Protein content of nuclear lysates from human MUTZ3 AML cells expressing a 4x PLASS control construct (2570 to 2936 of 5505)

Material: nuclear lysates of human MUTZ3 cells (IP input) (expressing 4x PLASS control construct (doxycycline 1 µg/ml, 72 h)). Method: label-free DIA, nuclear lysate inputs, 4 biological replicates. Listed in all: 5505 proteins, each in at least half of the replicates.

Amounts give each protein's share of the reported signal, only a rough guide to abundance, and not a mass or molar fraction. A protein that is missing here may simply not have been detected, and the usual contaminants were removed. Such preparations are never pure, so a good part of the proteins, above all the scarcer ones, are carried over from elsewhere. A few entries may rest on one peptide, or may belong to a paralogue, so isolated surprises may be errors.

Symbol	Amount (ppm)	Seen in	Usual location
VPS16	35	4/4	late endosome membrane and lysosome
HPRT1	35	4/4	cytoplasm
MCRS1	35	4/4	nucleus and nucleolus
MRPS16	35	4/4	mitochondrion
RHOT2	35	4/4	mitochondrion
BDH1	35	4/4	mitochondrion
AAAS	35	4/4	nucleus and nuclear pore complex
AURKAIP1	34	4/4	mitochondrion and nucleus
SLC4A1AP	34	4/4	nucleus and cytoplasm
SPI1	34	4/4	nucleus
MT-ND5	34	4/4	mitochondrion
PGLS	34	4/4	cytoplasm
WIZ	34	4/4	
SACM1L	34	4/4	endoplasmic reticulum and Golgi
STXBP5	34	4/4	cytoplasm and cell membrane
TAF6L	34	4/4	nucleus
LIN54	34	4/4	nucleus
EPS15L1	34	4/4	cell membrane and nucleus
TRIM23	34	2/4	cytoplasm and endomembrane system
CFAP20	34	4/4	nucleus and cytoplasm
TAOK1	34	4/4	cytoplasm
RRP15	34	4/4	
NDUFA3	34	4/4	mitochondrion
USP36	34	4/4	nucleus and nucleolus
C18orf21	34	4/4	
LAMP2	34	4/4	lysosome and endosome membrane
EIF1	34	4/4	cytoplasm
FLII	34	4/4	nucleus and cytoplasm
DYNC1LI2	34	4/4	cytoplasm and cytoskeleton
PITPNB	34	4/4	Golgi and endoplasmic reticulum
ADAR	34	4/4	cytoplasm and nucleus
CCNA2	34	4/4	nucleus and cytoplasm
NT5DC2	34	4/4	cytoplasm
MTMR2	34	4/4	cytoplasm and early endosome membrane
SMAD5	34	4/4	cytoplasm and nucleus
L3MBTL3	34	4/4	nucleus
OPA1	34	4/4	mitochondrion
DCTN3	34	4/4	cytoplasm and cytoskeleton
DIAPH2	34	4/4	cytoplasm and cytosol
MTPN	34	4/4	cytoplasm and nucleus
MLH1	33	4/4	nucleus and chromosome
PSMG1	33	4/4	cytoplasm and endoplasmic reticulum
RFLNB	33	4/4	cytoplasm and cytoskeleton
PWWP2A	33	4/4	nucleus
ZNF691	33	4/4	nucleus
AGPAT5	33	4/4	endoplasmic reticulum and nucleus
ATP6V1C1	33	4/4	cytoplasmic vesicle and secretory vesicle
GNA12	33	4/4	cell membrane and lateral cell membrane
RNF169	33	4/4	chromosome and nucleus
CCAR1	33	4/4	cytoplasm and perinuclear region
SURF1	33	4/4	mitochondrion
CRYZL1	33	4/4	early endosome
TBCA	33	4/4	cytoplasm and cytoskeleton
NUP93	33	4/4	nucleus and nuclear pore complex
NUP88	33	4/4	
SDHC	33	4/4	mitochondrion
IGF2BP3	33	4/4	nucleus and cytoplasm
LARP1	33	4/4	cytoplasm and cytoplasmic granule
MAP7	33	4/4	cytoplasm and perinuclear region
ATAD1	33	4/4	mitochondrion and peroxisome
RECQL5	33	4/4	nucleus and nucleoplasm
RALGAPA1	33	4/4	cytoplasm and nucleus
IRAG2	33	4/4	cytoplasm and endoplasmic reticulum
FIBP	33	4/4	nucleus and endomembrane system
BOLA2	33	4/4	cytoplasm and nucleus
CHEK1	33	4/4	nucleus and chromosome
BAP1	33	4/4	cytoplasm and nucleus
NCSTN	33	4/4	membrane and cytoplasmic vesicle membrane
MMTAG2	33	4/4	
MAP2K3	33	4/4	
NCOA6	33	4/4	nucleus
LST1	33	4/4	membrane and Golgi
CRAT	33	4/4	endoplasmic reticulum and peroxisome
CDIPT	33	4/4	endoplasmic reticulum and cell membrane
PMPCA	33	4/4	mitochondrion
CHMP4B	33	4/4	cytoplasm and cytosol
MRPL16	33	4/4	mitochondrion
ZGPAT	33	4/4	nucleus
ZNF652	33	4/4	nucleus
ZNF451	33	4/4	nucleus and pml body
BEND3	33	4/4	nucleus and nucleolus
ARMCX3	33	4/4	mitochondrion and cytoplasm
SNX17	33	4/4	cytoplasm and early endosome
PDE12	33	4/4	mitochondrion
RRS1	33	4/4	nucleus and nucleolus
VMA21	33	4/4	endoplasmic reticulum and cytoplasmic vesicle
PLD3	33	4/4	endoplasmic reticulum and lysosome
LMF2	32	4/4	endoplasmic reticulum
KMT2D	32	4/4	nucleus
OCIAD2	32	4/4	endosome and mitochondrion
MSL3	32	4/4	nucleus
DIMT1	32	4/4	nucleus and nucleoplasm
PCLAF	32	4/4	nucleus and cytoplasm
CHP1	32	3/4	nucleus and cytoplasm
SPINDOC	32	4/4	nucleus and chromosome
PPP2R1B	32	4/4	
SNIP1	32	4/4	nucleus
UGGT1	32	4/4	endoplasmic reticulum
ARHGEF6	32	4/4	cell projection and lamellipodium
KANSL1	32	4/4	
VAC14	32	4/4	endosome membrane and microsome membrane
NAA10	32	4/4	cytoplasm and nucleus
ACADM	32	4/4	mitochondrion
TIMM22	32	4/4	mitochondrion
PECAM1	32	4/4	cell membrane and membrane raft
RBBP7	32	4/4	nucleus
ZMYM3	32	4/4	nucleus
DDRGK1	32	4/4	endoplasmic reticulum
HK1	32	4/4	mitochondrion and cytoplasm
COMT	32	4/4	cytoplasm and cell membrane
AATF	32	4/4	nucleus and nucleolus
MAN2A1	32	4/4	Golgi
GNG2	32	4/4	cell membrane
STAT5A	32	4/4	cytoplasm and nucleus
EIF3I	32	4/4	cytoplasm
METTL5	32	4/4	nucleus and presynapse
PAK2	32	4/4	cytoplasm and nucleus
OPA3	32	4/4	mitochondrion
LIN7C	32	4/4	cell membrane and basolateral cell membrane
LRRC57	32	4/4	membrane
BTAF1	32	4/4	nucleus
MTFR2	32	4/4	mitochondrion
CCDC43	32	4/4	
SUPT20H	32	4/4	nucleus
MBD4	32	4/4	nucleus
DHX35	32	4/4	
NOC4L	32	4/4	nucleus and nucleolus
SNX9	32	4/4	cytoplasmic vesicle membrane and cell membrane
HOXA10	32	4/4	nucleus
ANXA7	32	4/4	
POLE4	32	4/4	nucleus
TIMM23	31	4/4	mitochondrion
MYO18A	31	4/4	Golgi and cytoplasm
CDV3	31	4/4	cytoplasm
TBC1D10A	31	4/4	cell projection and microvillus
DBI	31	4/4	endoplasmic reticulum and Golgi
HMGN2	31	4/4	nucleus and cytoplasm
MRPS12	31	4/4	mitochondrion
PEX11B	31	4/4	peroxisome
CCNT1	31	4/4	nucleus
GMEB2	31	4/4	nucleus and cytoplasm
TRAPPC4	31	4/4	postsynaptic cell membrane and Golgi
TRIM33	31	4/4	nucleus
CLK3	31	4/4	nucleus and cytoplasm
RPS10P5	31	4/4	
PIK3C3	31	4/4	midbody and late endosome
UTP6	31	4/4	nucleus and nucleolus
CARS2	31	4/4	mitochondrion
CDK6	31	4/4	cytoplasm and nucleus
JMJD1C	31	4/4	nucleus
EMC2	31	4/4	endoplasmic reticulum
ALDH9A1	31	4/4	cytoplasm and cytosol
ZBED4	31	4/4	nucleus and cytoplasm
LSAMP	31	4/4	cell membrane
PLPBP	31	3/4	
OVCA2	31	4/4	
DNM2	31	4/4	cytoplasm and cytoskeleton
HK2	31	4/4	mitochondrion and cytoplasm
TWF2	31	4/4	cytoplasm and cytoskeleton
BRCC3	31	4/4	nucleus and cytoplasm
NIBAN2	31	4/4	cytoplasm and cytosol
NQO1	31	3/4	cytoplasm and cytosol
MED30	31	4/4	nucleus
NUP35	31	4/4	nucleus and nuclear pore complex
DDX41	31	4/4	nucleus and cytoplasm
NUP188	31	4/4	nucleus and nuclear pore complex
WDR75	31	4/4	nucleus and nucleolus
PRKACB	31	4/4	cytoplasm and cell membrane
PPP2R5D	31	4/4	cytoplasm and nucleus
HMG20A	31	4/4	nucleus
BAG2	31	4/4	
ZNF598	31	4/4	cytoplasm and cytosol
CDC42BPB	31	4/4	cytoplasm and cell membrane
RNASEL	31	4/4	cytoplasm and mitochondrion
STRN	31	4/4	cytoplasm and membrane
PIP4K2B	31	4/4	endoplasmic reticulum and cell membrane
AFF4	31	4/4	nucleus and chromosome
MITD1	30	4/4	late endosome membrane and midbody
ASXL2	30	4/4	nucleus
GNL3L	30	4/4	nucleus and nucleolus
ABHD12	30	4/4	endoplasmic reticulum
VWA8	30	4/4	mitochondrion and peroxisome
ZCCHC9	30	4/4	nucleus and nucleolus
PPP5C	30	4/4	nucleus and cytoplasm
MAPK3	30	4/4	cytoplasm and nucleus
CLEC11A	30	4/4	cytoplasm and secreted
NSFL1C	30	4/4	nucleus and Golgi
TAF5L	30	4/4	nucleus
SPTY2D1	30	4/4	nucleus and nucleolus
ZFP91	30	4/4	nucleus
JPT1	30	3/4	nucleus and cytoplasm
DNAJC19	30	4/4	mitochondrion
RACGAP1	30	4/4	nucleus and cytoplasm
ZBTB9	30	4/4	nucleus
LAMP1	30	4/4	lysosome and endosome membrane
EHHADH	30	4/4	peroxisome
MAN1A2	30	4/4	Golgi
SRM	30	4/4	
SMARCAD1	30	4/4	nucleus and chromosome
ZKSCAN8	30	4/4	nucleus
CYP2S1	30	4/4	endoplasmic reticulum and microsome membrane
DHCR24	30	4/4	endoplasmic reticulum and Golgi
PRKAA1	30	4/4	cytoplasm and nucleus
COX20	30	4/4	mitochondrion
DCAKD	30	4/4	
ZNF521	30	4/4	nucleus
SLC25A10	30	4/4	mitochondrion
CNN2	30	4/4	
TIMM8A	30	4/4	mitochondrion
BANP	30	4/4	nucleus and cytoplasm
BRPF1	30	4/4	nucleus and chromosome
PLOD1	30	4/4	rough endoplasmic reticulum membrane
DHRS7	30	4/4	endoplasmic reticulum
DOK1	30	4/4	cytoplasm and nucleus
CCNL2	30	4/4	nucleus and nucleoplasm
CUL5	30	4/4	nucleus
DDX3Y	30	4/4	cytoplasm and nucleus
DNM1L	30	4/4	cytoplasm and cytosol
EIF3C	30	4/4	cytoplasm
RPP38	29	4/4	nucleus and nucleolus
CFAP298	29	4/4	cytoplasm and cytoskeleton
SINHCAF	29	4/4	nucleus
PIAS1	29	4/4	nucleus and pml body
TBL1X	29	4/4	nucleus
ZNF146	29	4/4	nucleus
RARA	29	4/4	nucleus and cytoplasm
SETX	29	4/4	nucleus and nucleoplasm
AARS1	29	4/4	cytoplasm and nucleus
PPM1G	29	4/4	cytoplasm and membrane
RMC1	29	4/4	lysosome and late endosome membrane
FARSA	29	4/4	cytoplasm
RNF213	29	4/4	
MAP4K5	29	4/4	cytoplasm
TBP	29	4/4	nucleus
TMEM41B	29	4/4	endoplasmic reticulum and endomembrane system
SH3GL1	29	4/4	cytoplasm and early endosome membrane
PELO	29	4/4	cytoplasm
CUL2	29	4/4	nucleus
PALM2AKAP2	29	4/4	apical cell membrane
NEK6	29	4/4	cytoplasm and nucleus
AUP1	29	4/4	endoplasmic reticulum and lipid droplet
RPUSD3	29	4/4	mitochondrion
NCK1	29	4/4	cytoplasm and endoplasmic reticulum
AP1S1	29	4/4	Golgi and cytoplasmic vesicle membrane
POLR2J/POLR2J2/POLR2J3	29	4/4	nucleus
WDR37	29	4/4	cytoplasm and nucleus
PPP1R21	29	4/4	early endosome
NR2F6	29	4/4	nucleus
ATRX	29	4/4	nucleus and chromosome
MRPS33	29	4/4	mitochondrion
FAM120B	29	4/4	nucleus
YTHDF1	28	4/4	cytoplasm and p-body
GBF1	28	4/4	Golgi and endoplasmic reticulum
CLTB	28	4/4	cytoplasmic vesicle membrane and membrane
PSMA3	28	4/4	cytoplasm and nucleus
FYB1	28	4/4	cytoplasm and nucleus
KDM4A	28	4/4	nucleus
SDCBP	28	4/4	cell junction and focal adhesion
TAP2	28	4/4	endoplasmic reticulum
GPD1L	28	4/4	cytoplasm
PTPMT1	28	4/4	mitochondrion
FAM32A	28	4/4	nucleus
SP1	28	4/4	nucleus and cytoplasm
PBDC1	28	4/4	
PNO1	28	4/4	nucleus and nucleolus
ING1	28	4/4	nucleus
DNM1	28	4/4	cell membrane and membrane
L3MBTL2	28	4/4	nucleus
LGALS3BP	28	4/4	secreted and extracellular space
PDE4DIP	28	4/4	Golgi and cytoplasm
DHX30	28	4/4	cytoplasm and mitochondrion
NME6	28	4/4	
DENND4B	28	4/4	Golgi
TUBGCP3	28	4/4	cytoplasm and cytoskeleton
FANCD2	28	4/4	nucleus
PLGRKT	28	4/4	cell membrane
LIMK2	28	4/4	cytoplasm and cytoskeleton
HSPH1	28	4/4	cytoplasm
HAUS4	28	4/4	cytoplasm and cytoskeleton
NFATC1	28	4/4	cytoplasm and nucleus
DEPTOR	28	4/4	lysosome
WDR82	28	4/4	nucleus and chromosome
DCAF7	28	4/4	cytoplasm and nucleus
CHD1	28	4/4	nucleus and cytoplasm
GIMAP1	28	4/4	endoplasmic reticulum and Golgi
BICRA	28	4/4	nucleus
WARS2	28	4/4	mitochondrion
RCL1	28	4/4	nucleus and nucleolus
TARBP1	28	4/4	
CDK19	28	4/4	cytoplasm and perinuclear region
CARS1	27	4/4	cytoplasm
TMEM11	27	4/4	mitochondrion
RRP7A	27	4/4	nucleus and nucleolus
GALNT2	27	4/4	Golgi and secreted
FER	27	4/4	cytoplasm and cytoskeleton
C19orf47	27	4/4	
TAF13	27	4/4	nucleus
ACTR5	27	4/4	nucleus and cytoplasm
PPA1	27	4/4	cytoplasm
YTHDF3	27	4/4	cytoplasm and cytosol
ZMPSTE24	27	4/4	endoplasmic reticulum and nucleus
EIF2B3	27	4/4	cytoplasm and cytosol
COA6	27	4/4	mitochondrion
VKORC1L1	27	4/4	
ALKBH2	27	4/4	nucleus and nucleolus
MEF2A	27	4/4	nucleus
ITPA	27	4/4	cytoplasm
UBXN4	27	4/4	endoplasmic reticulum and nucleus
IDH3B	27	4/4	mitochondrion
NRGN	27	4/4	
POP4	27	4/4	nucleus and nucleolus
BMP2K	27	4/4	nucleus
RAB18	27	4/4	endoplasmic reticulum and Golgi
CCNB2	27	4/4	
IKBIP	27	4/4	endoplasmic reticulum
STX7	27	4/4	early endosome membrane
NCOR2	27	4/4	
PRKAG1	27	4/4	
CTDSPL2	27	4/4	
RBM12B	27	4/4	
ZMAT5	27	4/4	nucleus
MTSS1	27	4/4	cytoplasm and cytoskeleton
NUP214	27	4/4	nucleus and nuclear pore complex
RBM7	27	4/4	
CAPN7	27	4/4	nucleus
PRDM10	27	4/4	nucleus
TIMMDC1	27	4/4	mitochondrion
MYO9B	27	4/4	cytoplasm and cell cortex
XPO5	27	4/4	nucleus and cytoplasm
NSF	27	4/4	cytoplasm
VPS28	27	4/4	cell membrane and late endosome membrane
RFX1	27	4/4	nucleus
CAAP1	27	4/4	
IMP3	27	4/4	nucleus and nucleolus
ARHGAP25	27	4/4	
ARID3B	27	4/4	nucleus
VPS4B	27	4/4	late endosome membrane
ACOT1	26	4/4	cytoplasm and cytosol
APOE	26	4/4	secreted and extracellular space
RFXAP	26	4/4	nucleus
BABAM1	26	4/4	cytoplasm and nucleus
SPC24	26	4/4	nucleus and chromosome
ERLIN2	26	4/4	endoplasmic reticulum
LMAN1	26	4/4	endoplasmic reticulum and Golgi
BABAM2	26	4/4	cytoplasm and nucleus
CCZ1B/CCZ1	26	4/4	lysosome
KDM3A	26	4/4	cytoplasm and nucleus
FTL	26	4/4	cytoplasmic vesicle and autophagosome
CLYBL	26	4/4	mitochondrion
BAK1	26	4/4	mitochondrion
MKRN2	26	4/4	cytoplasm and nucleus
TMT1A	26	4/4	lipid droplet and endoplasmic reticulum
SLC35B2	26	4/4	Golgi
PYGL	26	4/4	cytoplasm and cytosol
ZNF143	26	4/4	nucleus
WDHD1	26	4/4	nucleus and nucleoplasm
PMF1	26	4/4	nucleus and chromosome
RRAS	26	4/4	cell membrane
SSBP4	26	4/4	nucleus
BARD1	26	4/4	nucleus
ELOVL1	26	4/4	endoplasmic reticulum
UFL1	26	4/4	endoplasmic reticulum and cytoplasm
PTPN9	26	4/4	cytoplasm
ZZZ3	26	4/4	nucleus
PMPCB	26	4/4	mitochondrion
PLCG2	26	4/4	membrane raft
POLR2I	26	4/4	nucleus and nucleolus